## heatr3, HEAT repeat-containing 3, Danio rerio

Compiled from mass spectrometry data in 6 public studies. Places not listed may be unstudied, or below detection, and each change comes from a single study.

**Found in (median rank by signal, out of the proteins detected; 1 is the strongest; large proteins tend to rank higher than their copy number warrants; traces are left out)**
- sperm | no. 1700 of 4700 (1 study)
- liver | no. 2300 of 5200 (1 study)
- embryo | no. 2000 of 3800 (1 study)
- PAC2 cells | no. 3100 of 6400 (1 study)
- larval trunk | no. 3700 of 5700 (1 study)
- atrium | no. 3700 of 5300 (1 study)

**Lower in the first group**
- zebrafish PAC2 embryonic cell line cultured cells; day 28 (late stationary phase) vs day 4 (early exponential phase): 1.9× (n=3)
- zebrafish PAC2 embryonic cell line cultured cells; day 18 (early stationary phase) vs day 7 (mid-exponential phase): 1.7× (n=3)